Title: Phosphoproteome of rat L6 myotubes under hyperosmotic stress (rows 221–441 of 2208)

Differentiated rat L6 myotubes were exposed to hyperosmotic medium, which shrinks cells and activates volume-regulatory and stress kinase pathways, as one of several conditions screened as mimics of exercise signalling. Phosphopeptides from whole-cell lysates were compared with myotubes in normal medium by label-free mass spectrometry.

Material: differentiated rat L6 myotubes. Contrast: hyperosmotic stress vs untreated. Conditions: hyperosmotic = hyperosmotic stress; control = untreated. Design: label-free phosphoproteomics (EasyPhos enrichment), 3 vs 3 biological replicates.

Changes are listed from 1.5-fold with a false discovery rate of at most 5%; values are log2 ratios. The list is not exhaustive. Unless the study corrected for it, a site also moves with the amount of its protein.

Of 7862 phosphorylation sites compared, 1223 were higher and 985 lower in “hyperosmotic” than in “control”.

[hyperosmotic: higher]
Gene	Site	Accession	Protein	Log2 ratio
Btf3	S129	Q5U3Y8	Transcription factor BTF3	+2.5
Pak1	S222	P35465	Serine/threonine-protein kinase PAK 1	+2.5
Nes	S1134	P21263	Nestin	+2.5
Sec16a	S2089	D3ZN76	Protein transport protein sec16	+2.5
Rapgef2	S933	F1M386	Rap guanine nucleotide exchange factor 2	+2.5
Tlk2	S115	F1LPP2	Tousled-like kinase 2	+2.5
Cdk16	S110	Q63686	Cyclin-dependent kinase 16	+2.5
Dock1	S1860	D3ZZW1		+2.4
Palm2	S125	D4A4D8		+2.4
Tanc1	S129	Q6F6B3	Protein TANC1	+2.4
Yap1	S366	Q2EJA0	Transcriptional coactivator YAP1	+2.4
Yap1	S369	Q2EJA0	Transcriptional coactivator YAP1	+2.4
Stmn1	S63	P13668	Stathmin	+2.4
Stard13	S235	D3ZU63	StAR-related lipid transfer protein 13	+2.4
Tnks1bp1	S841	D3ZF26	Tankyrase 1 binding protein 1	+2.4
Mycbp2	S2127	D4A2D3		+2.4
Ahnak	S5390	A0A0G2JUA5	AHNAK nucleoprotein	+2.4
Mapk1	Y185	P63086	Mitogen-activated protein kinase 1	+2.4
Myo9b	S1327	Q63358	Unconventional myosin-IXb	+2.4
Mtss2	S587	D4A3S6	MTSS I-BAR domain containing 2	+2.4
C2cd5	S295	D4A5B3	C2 calcium-dependent domain containing 5	+2.4
Synrg	S1100 and/or S1102	Q9JKC9	Synergin gamma	+2.4
Parva	S28	Q9HB97	Alpha-parvin	+2.4
Tmem184b	S386	G3V924	Transmembrane protein 184B	+2.4
Stk39	S379	O88506	STE20/SPS1-related proline-alanine-rich protein kinase	+2.4
Smarcad1	S57	D3Z9Z9	SWI/SNF-related matrix-associated actin-dependent regulator of chromatin subfamily A containing DEAD/H box 1	+2.4
Prkaa1	S496	P54645	5'-AMP-activated protein kinase catalytic subunit alpha-1	+2.4
Ptpn23	S989	O88902	Tyrosine-protein phosphatase non-receptor type 23	+2.4
Nf1	S2504	P97526	Neurofibromin	+2.4
Nt5c2	S511	D3ZMY7	Cytosolic purine 5'-nucleotidase	+2.3
Kars1	S619	Q5XIM7	Lysine--tRNA ligase	+2.3
Specc1l	S888	Q2KN99	Cytospin-A	+2.3
Fyn	S25	Q62844	Tyrosine-protein kinase Fyn	+2.3
Pkn1	S566	Q63433	Serine/threonine-protein kinase N1	+2.3
Tsc22d4	S216	Q3B8N7	TSC22 domain family protein 4	+2.3
Atp7a	S1455 and/or S1458	P70705	Copper-transporting ATPase 1	+2.3
Ahnak2	S3204	F1LUD3		+2.3
Edc4	S6	Q3ZAV8	Enhancer of mRNA-decapping protein 4	+2.3
Tubd1	S165	A0A0G2K6I6	Tubulin delta chain	+2.3
Plekha7	S528	A0A0G2K6Z8	Pleckstrin homology domain containing A7	+2.3
Hnrnpk	S379	P61980	Heterogeneous nuclear ribonucleoprotein K	+2.3
Pip5k1a	S457	D3ZSI8	Phosphatidylinositol 4-phosphate 5-kinase type-1 alpha	+2.3
Dvl2	S620	D3ZB71	Dishevelled segment polarity protein 2	+2.3
Macf1	S60	D3ZHV2	Microtubule-actin cross-linking factor 1	+2.3
Ulk1	S637	D3ZMG0	Serine/threonine-protein kinase	+2.3
Ehbp1l1	S402	A0A0G2K6R8	EH domain binding protein 1-like 1	+2.3
Htatsf1	S441	D4A997	17S U2 SnRNP complex component HTATSF1	+2.3
Mapk1	T183	P63086	Mitogen-activated protein kinase 1	+2.3
Cacnb1	S190	P54283	Voltage-dependent L-type calcium channel subunit beta-1	+2.3
Pcm1	S93	A0A0G2K0X1	Pericentriolar material 1	+2.3
Septin7	S422	Q9WVC0	Septin-7	+2.3
Tp53bp1	S370	F1M842	TP53-binding protein 1	+2.3
Arid1a	S500	D4A3E3	AT-rich interaction domain 1A	+2.3
Irf2bp2	S254	M0R9Z5		+2.3
Arhgef7	S516	O55043	Rho guanine nucleotide exchange factor 7	+2.3
Eps15l1	S377	D3ZJR1	Epidermal growth factor receptor substrate 15-like 1	+2.3
Camlg	S147	Q6DGG9	Guided entry of tail-anchored proteins factor CAMLG	+2.2
Ahnak	S111	A0A0G2JUA5	AHNAK nucleoprotein	+2.2
Naca	S942	M0R9L0	Nascent polypeptide associated complex subunit alpha	+2.2
Ahnak	S4002	A0A0G2JUA5	AHNAK nucleoprotein	+2.2
Hivep2	S772	Q00900	Human immunodeficiency virus type I enhancer-binding protein 2 homolog	+2.2
Slain2	S392	G3V6A2	SLAIN motif family, member 2	+2.2
Nes	S1258	P21263	Nestin	+2.2
Tmpo	S288	Q62733	Lamina-associated polypeptide 2, isoform beta	+2.2
Hmga1	S34	Q8K585	High mobility group protein HMG-I/HMG-Y	+2.2
Vcp	S7	P46462	Transitional endoplasmic reticulum ATPase	+2.2
Lmod2	S54	A1A5Q0	Leiomodin-2	+2.2
Slc7a11	S26	D4ADU2		+2.2
Med1	S940	D3ZRN2	Mediator of RNA polymerase II transcription subunit 1	+2.2
Tmem38b	S253	Q68FV1	Trimeric intracellular cation channel type B	+2.2
Pcnx1	S350	E9PSU6	Pecanex-like protein 1	+2.2
Mypn	S660	D4A7X7	Myopalladin	+2.2
Mtfr1l	S38	Q5XII9	Mitochondrial fission regulator 1-like	+2.2
Vim	S83	P31000	Vimentin	+2.2
Ahnak2	S5230	F1LUD3		+2.2
Nfix	S268	F2Z3R4	Nuclear factor 1	+2.2
Xpr1	S644 and/or S646	A0A0G2JXZ7	Solute carrier family 53 member 1	+2.2
Sorbs1	S15	P84109	Sorbin and SH3 domain-containing protein 1	+2.2
Rasa3	S830	Q9QYJ2	Ras GTPase-activating protein 3	+2.2
Naca	T941	M0R9L0	Nascent polypeptide associated complex subunit alpha	+2.2
Mypn	S663	D4A7X7	Myopalladin	+2.2
Pcnp	S158	Q7TP40	PEST proteolytic signal-containing nuclear protein	+2.2
R3hdm1	T109	F1LNT3	R3H domain containing 1	+2.2
Naca	S1122	M0R9L0	Nascent polypeptide associated complex subunit alpha	+2.1
Ehbp1l1	S1322	A0A0G2K6R8	EH domain binding protein 1-like 1	+2.1
Apc	S2129	P70478	Adenomatous polyposis coli protein	+2.1
Dbndd2	S120	Q331S7		+2.1
Rps6ka3	S415	D3Z8E0	Ribosomal protein S6 kinase	+2.1
Vgll4	S258	Q5BJP0		+2.1
Nckap5l	S1265	D3Z9A7		+2.1
Tpd52l2	S12	Q6PCT3	Tumor protein D54	+2.1
Tpd52l2	S206	Q6PCT3	Tumor protein D54	+2.1
Med1	S938	D3ZRN2	Mediator of RNA polymerase II transcription subunit 1	+2.1
Fry	S1879	A0A0G2K749	FRY microtubule binding protein	+2.1
Plekha7	S460	A0A0G2K6Z8	Pleckstrin homology domain containing A7	+2.1
Eprs1	S966	Q6TXE9	Bifunctional glutamate/proline--tRNA ligase	+2.1
Sacs	T4271	D4A1D3	Sacsin	+2.1
Sec16a	T2091	D3ZN76	Protein transport protein sec16	+2.1
Top2a	S1373	P41516	DNA topoisomerase 2-alpha	+2.1
Eef1b2	S128	A6IPG1	Elongation factor 1-beta	+2.1
Hivep2	S769	Q00900	Human immunodeficiency virus type I enhancer-binding protein 2 homolog	+2.1
Nelfe	S51	Q6MG75	Negative elongation factor E	+2.1
Def8	S440	Q4V8I4	Differentially expressed in FDCP 8 homolog	+2.1
Lemd3	S140	F1LWZ8	Inner nuclear membrane protein Man1	+2.1
Abcc1	S916	Q8CG09	Multidrug resistance-associated protein 1	+2.1
Homer3	S158	Q9Z2X5	Homer protein homolog 3	+2.1
Terf2	S318	D3ZJF7	Telomeric repeat-binding factor	+2.1
Rapgef2	S1158	F1M386	Rap guanine nucleotide exchange factor 2	+2.1
Nes	S960	P21263	Nestin	+2.1
Lmod2	T59	A1A5Q0	Leiomodin-2	+2.1
Tiam1	S29 and/or S33	D3ZWV8		+2.1

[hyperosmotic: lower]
Gene	Site	Accession	Protein	Log2 ratio
Eml4	S81	A0A0G2K2Z0	Echinoderm microtubule-associated protein-like 4	-2.5
Srrm2	S1931	A0A0G2K2M9	Serine/arginine repetitive matrix 2	-2.5
Map1a	S2221	P34926	Microtubule-associated protein 1A	-2.5
Palld	S398	P0C5E3	Palladin	-2.5
Git2	S514	Q66H91	ARF GTPase-activating protein GIT2	-2.5
Styxl2	T627	D3ZRM0	Serine/threonine/tyrosine interacting like 2	-2.5
Tns1	S1480	F1LN42	Tensin 1	-2.5
Sbf1	T1137	M0RAP5	SET binding factor 1	-2.5
Styxl2	S965	D3ZRM0	Serine/threonine/tyrosine interacting like 2	-2.5
Tpcn1	T806	Q9WTN5	Two pore calcium channel protein 1	-2.4
Srrm1	S746	B2RYB3	Serine/arginine repetitive matrix protein 1	-2.4
Rbm39	S127 and/or S129	Q5BJP4	RNA-binding protein 39	-2.4
Cstf3	S599	F1M4W7	Cleavage stimulation factor subunit 3	-2.4
Pag1	S292 and/or S295	Q9JM80	Phosphoprotein associated with glycosphingolipid-enriched microdomains 1	-2.4
Ctnnd1	S349 and/or S352	D3ZZZ9	Catenin delta 1	-2.4
Gtpbp1	S8	D2XV59	GTP-binding protein 1	-2.4
Kcnn3	S124	P70605	Small conductance calcium-activated potassium channel protein 3	-2.4
Ppp1r12a	S473	Q10728	Protein phosphatase 1 regulatory subunit 12A	-2.4
Safb	T362	O88453	Scaffold attachment factor B1	-2.4
Ppfibp1	S468	A0A0G2K781	PPFIA binding protein 1	-2.4
Rgs12	S943	O08774	Regulator of G-protein signaling 12	-2.4
Farp1	S900	F1LYQ8	FERM, ARHGEF and pleckstrin domain-containing protein 1	-2.4
Rbm12	S420	Q6XLI7	RNA-binding protein 12	-2.4
Slc20a1	S269	Q9JJP0	Sodium-dependent phosphate transporter 1	-2.4
Cdc42ep1	S121	A1A5P0	Cdc42 effector protein 1	-2.4
Sf3b1	T207 and/or T211	G3V7T6	Splicing factor 3B subunit 1	-2.4
Ppfibp1	S475	A0A0G2K781	PPFIA binding protein 1	-2.4
Tmpo	S166	Q62733	Lamina-associated polypeptide 2, isoform beta	-2.4
Pds5b	S1365	Q6TRW4	Sister chromatid cohesion protein PDS5 homolog B	-2.4
Srrm2	T2025	A0A0G2K2M9	Serine/arginine repetitive matrix 2	-2.4
Tbc1d10b	S128	D3ZSY8	TBC1 domain family, member 10b	-2.4
Stard13	S133	D3ZU63	StAR-related lipid transfer protein 13	-2.4
Map1a	S2225	P34926	Microtubule-associated protein 1A	-2.3
Srrm2	S2023 and/or S2027	A0A0G2K2M9	Serine/arginine repetitive matrix 2	-2.3
Dpysl2	T514	P47942	Dihydropyrimidinase-related protein 2	-2.3
Baiap2l1	T257	Q3KR97	BAR/IMD domain-containing adapter protein 2-like 1	-2.3
Pi4ka	S1430	O08662	Phosphatidylinositol 4-kinase alpha	-2.3
Tanc1	S58	Q6F6B3	Protein TANC1	-2.3
Tns1	S1470	F1LN42	Tensin 1	-2.3
Tanc2	S238	F1LTE0	Protein TANC2	-2.3
Mki67	S1267 and/or T1268	D4A0Y6	Marker of proliferation Ki-67	-2.3
Clasp1	S645	A0A0G2JTD7	Cytoplasmic linker associated protein 1	-2.3
Osbp	T252	D4A9D8	Oxysterol-binding protein	-2.3
Inpp5f	S909	D3ZKG7	Inositol polyphosphate-5-phosphatase F	-2.3
Esyt2	S663	D3ZJ32	Extended synaptotagmin-2	-2.3
Myo9b	S1952	Q63358	Unconventional myosin-IXb	-2.3
Hexim2	S80	B2RZ69		-2.3
Tacc2	S2529	A0A0G2K598	Transforming, acidic coiled-coil containing protein 2	-2.3
Ppfibp1	S471	A0A0G2K781	PPFIA binding protein 1	-2.3
N4bp3	S215	Q3LUD3	Nedd4 binding protein 3	-2.3
Srrm1	T404	B2RYB3	Serine/arginine repetitive matrix protein 1	-2.2
Baiap2l1	S261	Q3KR97	BAR/IMD domain-containing adapter protein 2-like 1	-2.2
Mki67	S1188	D4A0Y6	Marker of proliferation Ki-67	-2.2
Lrrfip2	S125	Q4V7E8	Leucine-rich repeat flightless-interacting protein 2	-2.2
Srrm2	S348 and/or S350	A0A0G2K2M9	Serine/arginine repetitive matrix 2	-2.2
Smarcc1	S327	D3ZJU5	SWI/SNF related, matrix associated, actin dependent regulator of chromatin, subfamily c, member 1	-2.2
Smarcc1	S329	D3ZJU5	SWI/SNF related, matrix associated, actin dependent regulator of chromatin, subfamily c, member 1	-2.2
Srrm2	S1066	A0A0G2K2M9	Serine/arginine repetitive matrix 2	-2.2
Zfp318	S86 and/or S88	F1M0H0	Zinc finger protein 318	-2.2
Bnip3	S79	Q9ET45	BCL2 interacting protein 3	-2.2
Bnip3	T77	Q9ET45	BCL2 interacting protein 3	-2.2
Hivep2	S952	Q00900	Human immunodeficiency virus type I enhancer-binding protein 2 homolog	-2.2
Farp1	S20	F1LYQ8	FERM, ARHGEF and pleckstrin domain-containing protein 1	-2.2
Fxr2	S622 and/or S624	B1H2A6	Fxr2 protein	-2.2
Ablim1	S326	A0A0G2JW01	Actin-binding LIM protein 1	-2.2
Tgfbr2	S553	P38438	TGF-beta receptor type-2	-2.1
Cobl	S333	D3ZUI5	Protein cordon-bleu	-2.1
Styxl2	T782	D3ZRM0	Serine/threonine/tyrosine interacting like 2	-2.1
Camsap1	S574	D3Z8E6	Calmodulin-regulated spectrin-associated protein 1	-2.1
Ppfia4	S603	Q91Z80	Liprin-alpha-4	-2.1
Rnf4	S98 and/or S99	O88846	E3 ubiquitin-protein ligase RNF4	-2.1
Srrm1	S427	B2RYB3	Serine/arginine repetitive matrix protein 1	-2.1
Styxl2	S559	D3ZRM0	Serine/threonine/tyrosine interacting like 2	-2.1
Trpm7	S1403	Q925B3	Transient receptor potential cation channel subfamily M member 7	-2.1
Anp32b	T265	Q9EST6	Acidic leucine-rich nuclear phosphoprotein 32 family member B	-2.1
Dbndd1	T137	Q5M831	Dysbindin domain-containing protein 1	-2.1
Cavin2	S178	Q66H98	Caveolae-associated protein 2	-2.1
Baiap2l1	T252	Q3KR97	BAR/IMD domain-containing adapter protein 2-like 1	-2.1
Spag9	T307 and/or S314	A0A0G2K6E8	C-Jun-amino-terminal kinase-interacting protein 4	-2.1
Srrm2	S1816	A0A0G2K2M9	Serine/arginine repetitive matrix 2	-2.1
Tns1	S1487	F1LN42	Tensin 1	-2.1
Washc2	S384	Q80X08	WASH complex subunit 2	-2.1
Eef2k	S469	P70531	Eukaryotic elongation factor 2 kinase	-2.1
Ptpn14	S578	A0A0G2K2N0	Protein-tyrosine-phosphatase	-2.1
Tp53bp1	S640 and/or S641	F1M842	TP53-binding protein 1	-2.1
Iws1	S187	Q3SWT4	Protein IWS1 homolog	-2.1
Filip1l	T992	D4A900	Filamin A interacting protein 1-like	-2.0
Dsn1	S79	Q4V7C0		-2.0
Srrm2	S986	A0A0G2K2M9	Serine/arginine repetitive matrix 2	-2.0
Sf3b1	S332	G3V7T6	Splicing factor 3B subunit 1	-2.0
Prrc2b	S1155	D3ZZ51	Proline-rich coiled-coil 2B	-2.0
Tanc1	S60	Q6F6B3	Protein TANC1	-2.0
Ptpn14	T579	A0A0G2K2N0	Protein-tyrosine-phosphatase	-2.0
Pcf11	S495	D3ZY40	Pre-mRNA cleavage complex 2 protein Pcf11	-2.0
Pcf11	S490	D3ZY40	Pre-mRNA cleavage complex 2 protein Pcf11	-2.0
Spp1	S311	P08721	Osteopontin	-2.0
Phldb1	S45	Q63312	Pleckstrin homology-like domain family B member 1	-2.0
Styxl2	S330	D3ZRM0	Serine/threonine/tyrosine interacting like 2	-2.0
Irs1	S1100	P35570	Insulin receptor substrate 1	-2.0
Pdlim4	S121	P36202	PDZ and LIM domain protein 4	-2.0
Camk2d	T371	P15791	Calcium/calmodulin-dependent protein kinase type II subunit delta	-2.0
Ptpn14	S461	A0A0G2K2N0	Protein-tyrosine-phosphatase	-2.0
Gapvd1	S1111	D4A022	GTPase activating protein and VPS9 domains 1	-2.0
Gripap1	S662	Q9JHZ4	GRIP1-associated protein 1	-2.0
Prrc2a	S1095	Q6MG48	Protein PRRC2A	-2.0
Srrm2	S2384	A0A0G2K2M9	Serine/arginine repetitive matrix 2	-2.0
Erbb3	S1094	Q62799	Receptor tyrosine-protein kinase erbB-3	-2.0
Erbb3	S1091	Q62799	Receptor tyrosine-protein kinase erbB-3	-2.0
Erbb3	S1093	Q62799	Receptor tyrosine-protein kinase erbB-3	-2.0
Ppig	S254 and/or S255 and/or S257	O55035	Peptidyl-prolyl cis-trans isomerase G	-2.0